Rattus norvegicus Atad5 – ATPase family AAA domain-containing protein 5

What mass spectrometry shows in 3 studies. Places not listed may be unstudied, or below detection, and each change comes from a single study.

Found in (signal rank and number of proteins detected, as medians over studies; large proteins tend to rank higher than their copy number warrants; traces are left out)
- INS-1E cells: rank 3000 of 10000 (1 study)
- heart primordium: rank 2800 of 7200 (1 study)
- R28 cells: rank 2400 of 4200 (1 study)
- primitive heart tube: rank 3700 of 7100 (1 study)

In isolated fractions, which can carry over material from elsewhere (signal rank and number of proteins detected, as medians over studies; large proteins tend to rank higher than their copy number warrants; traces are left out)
- INS-1E cells, membranes: rank 1300 of 9300 (1 study)
- INS-1E cells, nucleus: rank 1400 of 9300 (1 study)

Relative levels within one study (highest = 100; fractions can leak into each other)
- fractions of INS-1E cells: nucleus 100, membranes 79, whole 27

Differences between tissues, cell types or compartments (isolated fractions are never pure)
- membrane fraction vs total lysate, in Rattus norvegicus INS-1E cells: 2.3× higher (n=3)
- nucleus vs total lysate, in Rattus norvegicus INS-1E cells: 3.5× higher (n=3)